Saccharomyces cerevisiae ARD1, N-terminal acetyltransferase A complex catalytic subunit ARD1

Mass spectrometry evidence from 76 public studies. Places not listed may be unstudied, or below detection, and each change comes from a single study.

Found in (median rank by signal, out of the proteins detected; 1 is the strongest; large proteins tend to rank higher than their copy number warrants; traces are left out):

• cultured cells — no. 1100 of 3200 (72 studies, middle half 900 to 1400)
• meiotic cells — no. 1600 of 2600 (1 study)

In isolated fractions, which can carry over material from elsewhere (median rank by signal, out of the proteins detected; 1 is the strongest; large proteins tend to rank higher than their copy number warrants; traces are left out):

• cultured cells, polysome fraction F4 — no. 240 of 810 (1 study)
• cultured cells, 78,000 g pellet — no. 550 of 2800 (1 study)
• cultured cells, crude membranes — no. 840 of 3500 (1 study)
• cultured cells, 24,000 g pellet — no. 1000 of 3400 (1 study)
• cultured cells, nucleus — no. 1000 of 3400 (1 study)

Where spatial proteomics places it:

• cytosol — yeast cells

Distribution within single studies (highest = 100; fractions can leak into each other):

• fractions of cultured cells: crude membranes 100, whole 69, ER membranes, Rtn1 immunoisolation 38, carbonate-washed membranes 33
• fractions of cultured cells: 78,000 g pellet 100, cytosol 57, 24,000 g pellet 57, 1,000 g pellet 36, down to 6,000 g pellet 21

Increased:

• 0.45 mM H2O2 (15 min) vs untreated, monosome fraction — sucrose gradient fractions of formaldehyde-crosslinked cytoplasmic extracts from Saccharomyces cerevisiae BY4741 cells — 1.8× (n=4)

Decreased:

• NatA catalytic subunit (naa10) knockout vs wild type, both in synthetic complete medium at 30 °C — BY4741 yeast cells — 4.4× (n=4)
• NatB catalytic subunit (naa20) knockout vs wild type, both in synthetic complete medium at 30 °C — BY4741 yeast cells — 1.9× (n=4)
• NatA knockout vs wild type, both grown on glycerol — BY4741 yeast cells — 5× (n=3)
• oleate vs glucose as carbon source — whole cells of Saccharomyces cerevisiae strain BY4741 — 2.1× (n=4)

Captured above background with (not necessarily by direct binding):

• Myc-tagged N-terminal deletion Stm1 pull-down vs control pull-down — anti-Myc pull-downs from Saccharomyces cerevisiae cells — quantified only in Stm1 deltaN (n=3)